## 2-Methylglutaconic acid

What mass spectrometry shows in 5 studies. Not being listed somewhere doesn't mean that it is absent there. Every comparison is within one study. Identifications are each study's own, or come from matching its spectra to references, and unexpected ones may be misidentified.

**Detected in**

- larva (Danio rerio); 1 study
- fibroblasts (Homo sapiens); 1 study
- skeletal muscle (Mus musculus); 1 study
- soft tissue sarcoma (Mus musculus); 1 study
- liver (Mus musculus); 1 study
- bone marrow-derived macrophages (Mus musculus); 1 study

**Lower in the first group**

- CID661578 (10 µM, 24 h) vs DMSO [whole 5 dpf zebrafish larvae (pools of 10)]: 1.9× (n=6)